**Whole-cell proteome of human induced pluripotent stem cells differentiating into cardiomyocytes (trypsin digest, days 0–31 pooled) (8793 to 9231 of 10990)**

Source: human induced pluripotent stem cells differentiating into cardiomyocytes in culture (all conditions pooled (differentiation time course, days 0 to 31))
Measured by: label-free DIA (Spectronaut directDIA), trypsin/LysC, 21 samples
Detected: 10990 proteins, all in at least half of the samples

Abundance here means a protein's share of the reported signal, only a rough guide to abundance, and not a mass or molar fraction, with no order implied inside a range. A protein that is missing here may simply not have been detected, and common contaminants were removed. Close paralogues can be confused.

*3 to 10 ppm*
gene,protein
ASB3,Ankyrin repeat and SOCS box protein 3
CBLC,E3 ubiquitin-protein ligase CBL-C
FOXO3,Forkhead box protein O3
IL6ST,Interleukin-6 receptor subunit beta
TRAK1,Trafficking kinesin-binding protein 1

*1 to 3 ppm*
gene,description
AASDH,Beta-alanine-activating enzyme
ABCB9,ABC-type oligopeptide transporter ABCB9
ACSM3,"Acyl-coenzyme A synthetase ACSM3, mitochondrial"
ACYP2,Acylphosphatase-2
ADAM19,Disintegrin and metalloproteinase domain-containing protein 19
ADCK5,Uncharacterized aarF domain-containing protein kinase 5
ADCY5,Adenylate cyclase type 5
ADHFE1,"Hydroxyacid-oxoacid transhydrogenase, mitochondrial"
AFF2,AF4/FMR2 family member 2
AIFM2,Ferroptosis suppressor protein 1
AKAP6,A-kinase anchor protein 6
AKR1C3,Aldo-keto reductase family 1 member C3
AKTIP,AKT-interacting protein
AMN1,Protein AMN1 homolog
ANKH,Mineralization regulator ANKH
ANKRD12,Ankyrin repeat domain-containing protein 12
ANKRD52,Serine/threonine-protein phosphatase 6 regulatory ankyrin repeat subunit C
AP3B2,AP-3 complex subunit beta-2
APOBEC3B,DNA dC->dU-editing enzyme APOBEC-3B
ARHGAP29,Rho GTPase-activating protein 29
ARHGAP8,Rho GTPase activating protein 8
ARHGEF5,Rho guanine nucleotide exchange factor 5
B4GALNT4,N-acetyl-beta-glucosaminyl-glycoprotein 4-beta-N-acetylgalactosaminyltransferase 1
BBS7,BBSome complex member BBS7
BCLAF3,BCLAF1 and THRAP3 family member 3
BNC2,Zinc finger protein basonuclin-2
BRCA2,Breast cancer type 2 susceptibility protein
BRINP1,BMP/retinoic acid-inducible neural-specific protein 1
BTBD10,BTB/POZ domain-containing protein 10
C14orf93,Uncharacterized protein C14orf93
C15orf61,Uncharacterized protein C15orf61
C2CD2L,Phospholipid transfer protein C2CD2L
C2orf72,Uncharacterized protein C2orf72
C3orf33,Protein C3orf33
C9orf40,Uncharacterized protein C9orf40
CACNA1G,Voltage-dependent T-type calcium channel subunit alpha-1G
CADPS2,Calcium-dependent secretion activator 2
CALCOCO1,Calcium-binding and coiled-coil domain-containing protein 1
CALCOCO2,Calcium-binding and coiled-coil domain-containing protein 2
CAMTA1,Calmodulin-binding transcription activator 1
CASP2,Caspase-2
CCDC120,Coiled-coil domain-containing protein 120
CCDC138,Coiled-coil domain-containing protein 138
CCDC82,Coiled-coil domain-containing protein 82
CCNDBP1,Cyclin-D1-binding protein 1
CCT6B,T-complex protein 1 subunit zeta-2
CDAN1,Codanin-1
CDC42EP2,Cdc42 effector protein 2
CDC45,Cell division control protein 45 homolog
CDH6,Cadherin-6
CDR2L,Cerebellar degeneration-related protein 2-like
CELSR2,Cadherin EGF LAG seven-pass G-type receptor 2
CENPL,Centromere protein L
CEP152,Centrosomal protein of 152 kDa
CEP162,Centrosomal protein of 162 kDa
CERK,Ceramide kinase
CES1,Liver carboxylesterase 1
CFAP97,Cilia- and flagella-associated protein 97
CGRRF1,Cell growth regulator with RING finger domain protein 1
CHFR,E3 ubiquitin-protein ligase CHFR
CHMP4C,Charged multivesicular body protein 4c
CHST7,Carbohydrate sulfotransferase 7
CITED2,Cbp/p300-interacting transactivator 2
CLDN7,Claudin-7
CMTM6,CKLF-like MARVEL transmembrane domain-containing protein 6
CNTLN,Centlein
CNTNAP2,Contactin-associated protein-like 2
COBL,Protein cordon-bleu
COCH,Cochlin
COL9A2,Collagen alpha-2(IX) chain
COQ10A,"Coenzyme Q-binding protein COQ10 homolog A, mitochondrial"
CPEB2,Cytoplasmic polyadenylation element binding protein 2
CPNE5,Copine-5
CRAMP1,Protein cramped-like
CROT,Peroxisomal carnitine O-octanoyltransferase
CRYBG3,Very large A-kinase anchor protein
CSF1,Macrophage colony-stimulating factor 1
CTC1,CST complex subunit CTC1
CTDSPL,CTD small phosphatase-like protein
CYBRD1,Plasma membrane ascorbate-dependent reductase CYBRD1
CYP27C1,Cytochrome P450 27C1
CYP2J2,Cytochrome P450 2J2
DACH1,Dachshund homolog 1
DACT3,Dapper homolog 3
DCAF17,DDB1- and CUL4-associated factor 17
DCAF4,DDB1- and CUL4-associated factor 4
DCAF6,DDB1- and CUL4-associated factor 6
DEAF1,Deformed epidermal autoregulatory factor 1 homolog
DEDD,Death effector domain-containing protein
DENND1A,DENN domain-containing protein 1A
DGKD,Diacylglycerol kinase delta
DGKE,Diacylglycerol kinase epsilon
DNAJC24,DnaJ homolog subfamily C member 24
DNASE1L1,Deoxyribonuclease-1-like 1
DOP1A,Protein DOP1A
DPF1,Zinc finger protein neuro-d4
DXO,Decapping and exoribonuclease protein
DYNLT2B,Dynein light chain Tctex-type protein 2B
E2F3,Transcription factor E2F3
ECEL1,Endothelin-converting enzyme-like 1
EDEM2,ER degradation-enhancing alpha-mannosidase-like protein 2
EDNRB,Endothelin receptor type B
EFNA3,Ephrin-A3
EFS,Embryonal Fyn-associated substrate
EHHADH,Peroxisomal bifunctional enzyme
ELMO3,Engulfment and cell motility protein 3
ENST00000420977_1,
ENST00000452570_X,
ENTPD2,Ectonucleoside triphosphate diphosphohydrolase 2
EPB41,Protein 4.1
ERCC8,DNA excision repair protein ERCC-8
ESPL1,Separin
ETV4,ETS translocation variant 4
EVI5,Ecotropic viral integration site 5
EVI5L,EVI5-like protein
FABP6,Gastrotropin
FAM174B,Membrane protein FAM174B
FAM204A,Protein FAM204A
FAM53B,Protein FAM53B
FAM89B,Leucine repeat adapter protein 25
FAN1,Fanconi-associated nuclease 1
FANCG,Fanconi anemia group G protein
FANCL,E3 ubiquitin-protein ligase FANCL
FBH1,F-box DNA helicase 1
FBXL17,F-box/LRR-repeat protein 17
FBXL4,F-box/LRR-repeat protein 4
FBXO45,F-box/SPRY domain-containing protein 1
FCHSD2,F-BAR and double SH3 domains protein 2
FEZ1,Fasciculation and elongation protein zeta-1
FGF19,Fibroblast growth factor 19
FIGNL2,Fidgetin-like protein 2
FMNL3,Formin-like protein 3
FOLR1,Folate receptor alpha
FOXA1,Hepatocyte nuclear factor 3-alpha
FOXD3,Forkhead box protein D3
FOXJ2,Forkhead box protein J2
FOXRED2,FAD-dependent oxidoreductase domain-containing protein 2
FRA10AC1,Protein FRA10AC1
FRAT2,GSK-3-binding protein FRAT2
FUOM,Fucose mutarotase
FZD5,Frizzled-5
G2E3,G2/M phase-specific E3 ubiquitin-protein ligase
GEN1,Flap endonuclease GEN homolog 1
GK5,Glycerol kinase 5
GLCE,D-glucuronyl C5-epimerase
GMNN,Geminin
GNB5,Guanine nucleotide-binding protein subunit beta-5
GNG8,Guanine nucleotide-binding protein G(I)/G(S)/G(O) subunit gamma-8
GNPDA2,Glucosamine-6-phosphate deaminase 2
GORAB,RAB6-interacting golgin
GPATCH2L,G patch domain-containing protein 2-like
GPATCH3,G patch domain-containing protein 3
GPR39,G-protein coupled receptor 39
GRID2,"Glutamate receptor ionotropic, delta-2"
GSTA2,Glutathione S-transferase A2
GTF2A2,Transcription initiation factor IIA subunit 2
GTF2IRD2B/GTF2IRD2,General transcription factor II-I repeat domain-containing protein 2B
HAS2,Hyaluronan synthase 2
HDAC9,histone deacetylase
HERC3,Probable E3 ubiquitin-protein ligase HERC3
HLA-DQB1,"HLA class II histocompatibility antigen, DQ beta 1 chain"
HLA-E,"HLA class I histocompatibility antigen, alpha chain E"
HROB,Homologous recombination OB-fold protein
HTD2,"Hydroxyacyl-thioester dehydratase type 2, mitochondrial"
ID2,DNA-binding protein inhibitor ID-2
IL27RA,Interleukin-27 receptor subunit alpha
INO80D,INO80 complex subunit D
INVS,Inversin
IP6K2,Inositol hexakisphosphate kinase 2
IRF6,Interferon regulatory factor 6
IRS1,Insulin receptor substrate 1
ISLR,Immunoglobulin superfamily containing leucine-rich repeat protein
ITLN2,Intelectin-2
ITPKB,Inositol-trisphosphate 3-kinase B
ITPKC,Inositol-trisphosphate 3-kinase C
KCNK1,Potassium channel subfamily K member 1
KCTD18,BTB/POZ domain-containing protein KCTD18
KCTD2,BTB/POZ domain-containing protein KCTD2
KIF18A,Kinesin-like protein KIF18A
KIF3C,Kinesin-like protein KIF3C
KLC3,Kinesin light chain 3
KLHL18,Kelch-like protein 18
KLHL3,Kelch-like protein 3
KLRG2,Killer cell lectin-like receptor subfamily G member 2
KMT5A,N-lysine methyltransferase KMT5A
KRBA1,
LARGE1,Xylosyl- and glucuronyltransferase LARGE1
LCOR,Ligand dependent nuclear receptor corepressor
LIMS3,LIM zinc finger domain containing 3
LMO4,LIM domain transcription factor LMO4
LNX1,E3 ubiquitin-protein ligase LNX
LNX2,Ligand of Numb protein X 2
LPAR2,Lysophosphatidic acid receptor 2
LPL,Lipoprotein lipase
LRP12,Low-density lipoprotein receptor-related protein 12
LRR1,Leucine-rich repeat protein 1
LRRC45,Leucine-rich repeat-containing protein 45
LRRC8E,Volume-regulated anion channel subunit LRRC8E
MAFB,Transcription factor MafB
MAPT,Microtubule-associated protein
MARCHF3,E3 ubiquitin-protein ligase MARCHF3
MBP,Myelin basic protein
MCM9,DNA helicase MCM9
MCPH1,Microcephalin
MCRIP2,MAPK regulated corepressor interacting protein 2
ME1,NADP-dependent malic enzyme
MEGF6,Multiple epidermal growth factor-like domains protein 6
METRN,Meteorin
METTL2A,tRNA N(3)-cytidine methyltransferase
MFAP3,Microfibril-associated glycoprotein 3
MINDY2,Ubiquitin carboxyl-terminal hydrolase MINDY-2
MKS1,Tectonic-like complex member MKS1
MLF1,Myeloid leukemia factor 1
MLH3,DNA mismatch repair protein Mlh3
MMADHC,Cobalamin trafficking protein CblD
MPPED2,Metallophosphoesterase MPPED2
MSANTD3,Myb/SANT-like DNA-binding domain-containing protein 3
MVB12B,Multivesicular body subunit 12B
MYO5C,Unconventional myosin-Vc
MYPOP,"Myb-related transcription factor, partner of profilin"
NAA60,N-alpha-acetyltransferase 60
NAA80,N-alpha-acetyltransferase 80
NANOGP8,Homeobox protein NANOGP8
NANP,N-acylneuraminate-9-phosphatase
NCCRP1,F-box only protein 50
NCKAP5L,Nck-associated protein 5-like
NCOA7,Nuclear receptor coactivator 7
NDFIP2,NEDD4 family-interacting protein 2
NDST2,Bifunctional heparan sulfate N-deacetylase/N-sulfotransferase 2
NEMP2,Nuclear envelope integral membrane protein 2
NFASC,Neurofascin
NFATC4,"Nuclear factor of activated T-cells, cytoplasmic 4"
NFKBIA,NF-kappa-B inhibitor alpha
NFKBIE,NF-kappa-B inhibitor epsilon
NIPSNAP3B,Protein NipSnap homolog 3B
NOCT,Nocturnin
NOS1,Nitric oxide synthase 1
NPW,Neuropeptide W
NRIP1,Nuclear receptor-interacting protein 1
NTRK2,BDNF/NT-3 growth factors receptor
NUDT14,Uridine diphosphate glucose pyrophosphatase NUDT14
NUDT22,Uridine diphosphate glucose pyrophosphatase NUDT22
OGFOD2,2-oxoglutarate and iron-dependent oxygenase domain-containing protein 2
OSCP1,Protein OSCP1
OVOL2,Transcription factor Ovo-like 2
PAIP2,Polyadenylate-binding protein-interacting protein 2
PARP4,Protein mono-ADP-ribosyltransferase PARP4
PCDH10,Protocadherin-10
PCDHGA10,Protocadherin gamma-A10
PCDHGC4,Protocadherin gamma-C4
PDE3A,"cGMP-inhibited 3',5'-cyclic phosphodiesterase 3A"
PGAP2,Acyltransferase PGAP2
PHETA1,Sesquipedalian-1
PHLDA1,Pleckstrin homology-like domain family A member 1
PHLPP2,PH domain leucine-rich repeat-containing protein phosphatase 2
PIF1,ATP-dependent DNA helicase PIF1
PIGX,"GPI alpha-1,4-mannosyltransferase I, stabilizing subunit"
PKNOX2,Homeobox protein PKNOX2
PLAAT3,Phospholipase A and acyltransferase 3
PLEKHA2,Pleckstrin homology domain-containing family A member 2
PLEKHA4,Pleckstrin homology domain-containing family A member 4
PLEKHG4B,Pleckstrin homology domain-containing family G member 4B
PLEKHM3,Pleckstrin homology domain-containing family M member 3
PLP1,Myelin proteolipid protein
PLXNA3,Plexin-A3
PMS2CL,Protein PMS2CL
PNMA8B,Paraneoplastic antigen-like protein 8B
POC1A,POC1 centriolar protein homolog A
POLM,DNA-directed DNA/RNA polymerase mu
PPM1D,Protein phosphatase 1D
PPP1R1B,Protein phosphatase 1 regulatory subunit 1B
PPP1R3B,Protein phosphatase 1 regulatory subunit 3B
PPP2R5B,Serine/threonine-protein phosphatase 2A 56 kDa regulatory subunit beta isoform
PRDM15,PR domain zinc finger protein 15
PREX2,"Phosphatidylinositol 3,4,5-trisphosphate-dependent Rac exchanger 2 protein"
PRKCH,Protein kinase C eta type
PROB1,Proline-rich basic protein 1
PRR5,Proline-rich protein 5
PRRT2,Proline-rich transmembrane protein 2
PTP4A3,Protein tyrosine phosphatase type IVA 3
PXK,PX domain-containing protein kinase-like protein
PYURF,"Protein preY, mitochondrial"
RAB3IL1,Guanine nucleotide exchange factor for Rab-3A
RAC2,Rac family small GTPase 2
RAD51C,DNA repair protein RAD51 homolog 3
RBAK,RB-associated KRAB zinc finger protein
RC3H2,Roquin-2
RCBTB1,RCC1 and BTB domain-containing protein 1
RFESD,Rieske domain-containing protein
RGL3,Ral guanine nucleotide dissociation stimulator-like 3
RGS12,Regulator of G-protein signaling 12
RGS19,Regulator of G-protein signaling 19
RGS6,Regulator of G-protein signaling 6
RHPN1,Rhophilin-1
RIPPLY3,Protein ripply3
RND2,Rho-related GTP-binding protein RhoN
RNF10,E3 ubiquitin-protein ligase RNF10
RNFT1,E3 ubiquitin-protein ligase RNFT1
RNFT2,E3 ubiquitin-protein ligase RNFT2
RPL22L1,Ribosomal protein eL22-like
RRN3,RNA polymerase I-specific transcription initiation factor RRN3
RTN1,Reticulon-1
SCMH1,Polycomb protein SCMH1
SCNM1,Sodium channel modifier 1
SEMA3D,Semaphorin-3D
SETD6,N-lysine methyltransferase SETD6
SFMBT1,Scm-like with four MBT domains protein 1
SGCE,Epsilon-sarcoglycan
SH2B2,SH2B adapter protein 2
SIVA1,Apoptosis regulatory protein Siva
SKA2,Spindle and kinetochore-associated protein 2
SLAIN1,SLAIN motif family member 1
SLC20A1,Sodium-dependent phosphate transporter 1
SLC25A26,Mitochondrial S-adenosylmethionine carrier protein
SLC25A28,Mitoferrin-2
SLC34A2,Sodium-dependent phosphate transport protein 2B
SLC35C2,Solute carrier family 35 member C2
SLC43A1,Large neutral amino acids transporter small subunit 3
SLC6A9,Sodium- and chloride-dependent glycine transporter 1
SLC9A7,Sodium/hydrogen exchanger 7
SLCO4C1,Solute carrier organic anion transporter family member 4C1
SLITRK5,SLIT and NTRK-like protein 5
SMAD9,Mothers against decapentaplegic homolog 9
SNX24,Sorting nexin-24
SOX12,Transcription factor SOX-12
SP5,Transcription factor Sp5
SPA17,Sperm surface protein Sp17
SPAG1,Sperm-associated antigen 1
SPIN4,Spindlin-4
SPOCK1,Testican-1
SPPL3,Signal peptide peptidase-like 3
ST14,Suppressor of tumorigenicity 14 protein
ST3GAL5,"Lactosylceramide alpha-2,3-sialyltransferase"
STAP2,Signal-transducing adaptor protein 2
STC1,Stanniocalcin-1
STEAP2,Metalloreductase STEAP2
STEAP3,Metalloreductase STEAP3
SUSD5,Sushi domain-containing protein 5
SYNJ1,Synaptojanin-1
SYT7,Synaptotagmin-7
TAB3,TGF-beta-activated kinase 1 and MAP3K7-binding protein 3
TAF11,Transcription initiation factor TFIID subunit 11
TAFAZZIN,Tafazzin
TANK,TRAF family member-associated NF-kappa-B activator
TBC1D2,TBC1 domain family member 2A
TBC1D31,TBC1 domain family member 31
TBC1D8,TBC1 domain family member 8
TBXT,T-box transcription factor T
TCEAL8,Transcription elongation factor A protein-like 8
TCP11L2,T-complex protein 11-like protein 2
TFAP2C,Transcription factor AP-2 gamma
THAP1,THAP domain-containing protein 1
THBS4,Thrombospondin-4
THRB,Thyroid hormone receptor beta
TIMP1,Metalloproteinase inhibitor 1
TLCD4,TLC domain-containing protein 4
TLE2,Transducin-like enhancer protein 2
TMCC3,Transmembrane and coiled-coil domain protein 3
TMEM131L,Transmembrane protein 131-like
TMEM134,Transmembrane protein 134
TMEM161B,Transmembrane protein 161B
TMEM175,Endosomal/lysosomal proton channel TMEM175
TMEM185A,Transmembrane protein 185A
TMEM268,Transmembrane protein 268
TMEM39A,Transmembrane protein 39A
TMTC4,Protein O-mannosyl-transferase TMTC4
TNFAIP3,Tumor necrosis factor alpha-induced protein 3
TNFRSF8,Tumor necrosis factor receptor superfamily member 8
TNK2,Activated CDC42 kinase 1
TPCN2,Two pore channel protein 2
TPGS2,Tubulin polyglutamylase complex subunit 2
TPK1,Thiamine pyrophosphokinase 1
TRAF3,TNF receptor-associated factor 3
TRAF3IP2,E3 ubiquitin ligase TRAF3IP2
TRAPPC14,Trafficking protein particle complex subunit 14
TRIM6,Tripartite motif-containing protein 6
TRMT13,tRNA:m(4)X modification enzyme TRM13 homolog
TRMT2B,tRNA (uracil-5-)-methyltransferase homolog B
TSHZ3,Teashirt homolog 3
TSPYL4,Testis-specific Y-encoded-like protein 4
TTL,Tubulin--tyrosine ligase
TTPAL,Alpha-tocopherol transfer protein-like
TXNL4B,Thioredoxin-like protein 4B
UBE3B,Ubiquitin-protein ligase E3B
UBE3D,E3 ubiquitin-protein ligase E3D
UEVLD,Ubiquitin-conjugating enzyme E2 variant 3
ULK4,Serine/threonine-protein kinase ULK4
UNC93B1,Protein unc-93 homolog B1
USB1,U6 snRNA phosphodiesterase 1
USP1,Ubiquitin carboxyl-terminal hydrolase 1
USP38,Ubiquitin carboxyl-terminal hydrolase 38
USP44,Ubiquitin carboxyl-terminal hydrolase 44
WDR45,WD repeat domain phosphoinositide-interacting protein 4
WHR1,Winged helix repair factor 1
WTIP,Wilms tumor protein 1-interacting protein
WWC3,Protein WWC3
ZBTB45,Zinc finger and BTB domain-containing protein 45
ZFAND3,AN1-type zinc finger protein 3
ZFHX4,Zinc finger homeobox protein 4
ZFP14,Zinc finger protein 14 homolog
ZFP41,Zinc finger protein 41 homolog
ZHX1-C8orf76/C8orf76,"Zinc fingers and homeoboxes protein 1, isoform 2"
ZIK1,Zinc finger protein interacting with ribonucleoprotein K
ZKSCAN2,Zinc finger protein with KRAB and SCAN domains 2
ZNF114,Zinc finger protein 114
ZNF14,Zinc finger protein 14
ZNF140,Zinc finger protein 140
ZNF174,Zinc finger protein 174
ZNF224,Zinc finger protein 224
ZNF331,Zinc finger protein 331
ZNF335,Zinc finger protein 335
ZNF395,Zinc finger protein 395
ZNF420,Zinc finger protein 420
ZNF432,Zinc finger protein 432
ZNF502,Zinc finger protein 502
ZNF518B,Zinc finger protein 518B
ZNF524,Zinc finger protein 524
ZNF525,Zinc finger protein 525
ZNF544,Zinc finger protein 544
ZNF549,Zinc finger protein 549
ZNF566,Zinc finger protein 566
ZNF623,Zinc finger protein 623
ZNF672,Zinc finger protein 672
ZNF688,Zinc finger protein 688
ZNF69,Zinc finger protein 69
ZNF699,Zinc finger protein 699
ZNF708,Zinc finger protein 708
ZNF737,Zinc finger protein 737
ZNF747,Zinc finger protein 747
ZNF761,Zinc finger protein 761
ZNF839,Zinc finger protein 839
ZSCAN2,Zinc finger and SCAN domain-containing protein 2
ZSWIM9,Uncharacterized protein ZSWIM9
ZXDC,Zinc finger protein ZXDC